Title: 2-methoxy-6-polyprenyl-1,4-benzoquinol methylase, mitochondrial (C4B63_40g91), Trypanosoma cruzi

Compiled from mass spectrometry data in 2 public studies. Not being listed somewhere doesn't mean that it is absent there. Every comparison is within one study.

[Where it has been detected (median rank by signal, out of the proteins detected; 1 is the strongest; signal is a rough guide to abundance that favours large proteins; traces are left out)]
• cultured cells	#500 of 3200 (1 study)
• cultured cells (Trypanosoma cruzi with Rattus norvegicus)	#800 of 3100 (1 study)
• trypomastigotes	#940 of 2300 (1 study)

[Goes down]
• amastigotes vs epimastigotes, in Trypanosoma cruzi Sylvio X10 amastigotes purified from infected H9-C2 cardiomyocyte cultures vs Trypanosoma cruzi Sylvio X10 epimastigotes from axenic culture: 1.5-fold (n=4)
• cell-derived trypomastigotes vs epimastigotes, in Trypanosoma cruzi Sylvio X10 cell culture-derived trypomastigotes from infected H9-C2 cardiomyocyte cultures vs Trypanosoma cruzi Sylvio X10 epimastigotes from axenic culture: 1.8-fold (n=4)